## Rattus norvegicus Gdf11, Growth/differentiation factor 11 [Q9Z217]

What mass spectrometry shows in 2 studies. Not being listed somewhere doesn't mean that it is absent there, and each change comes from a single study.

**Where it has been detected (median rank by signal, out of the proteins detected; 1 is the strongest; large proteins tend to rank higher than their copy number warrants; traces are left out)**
neurointermediate lobe of pituitary | #3700 of 7800 (1 study)
INS-1E cells | #6600 of 10000 (1 study)

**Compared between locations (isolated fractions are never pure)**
nucleus vs total lysate, in Rattus norvegicus INS-1E cells: 3× higher (n=3)